# Interaction partners of the A375V variant versus wild-type TTC30B, purified from human HEK293T cells

A rare A375V missense change in TTC30B has been linked to synpolydactyly, a limb malformation associated with disturbed Sonic hedgehog signalling. HEK293T cells were transiently transfected with Strep/FLAG-tagged TTC30B carrying either the wild-type sequence or the A375V substitution. The bait complexes were purified on Strep-Tactin beads and compared.

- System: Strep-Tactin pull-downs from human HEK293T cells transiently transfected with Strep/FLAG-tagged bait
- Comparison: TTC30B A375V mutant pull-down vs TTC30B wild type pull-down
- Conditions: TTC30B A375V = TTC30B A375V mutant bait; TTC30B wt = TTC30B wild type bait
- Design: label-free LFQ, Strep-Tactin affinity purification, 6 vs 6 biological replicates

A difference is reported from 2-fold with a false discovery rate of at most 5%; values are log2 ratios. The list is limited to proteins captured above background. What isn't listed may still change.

Of 1776 proteins compared, 1 was higher and none lower in “TTC30B A375V” than in “TTC30B wt”.

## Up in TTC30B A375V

| gene | protein id | protein | log2 fold change |
| --- | --- | --- | --- |
| CACYBP | Q9HB71 | Calcyclin-binding protein | +1.1 |

Calcyclin-binding protein (CACYBP) binds more to the mutant. CACYBP is a co-chaperone and ubiquitin-ligase adaptor that also co-purifies with the wild-type TTC30 paralogues. Stronger binding of such a factor may hint at altered folding or stability of the mutant bait, but this rests on a single protein.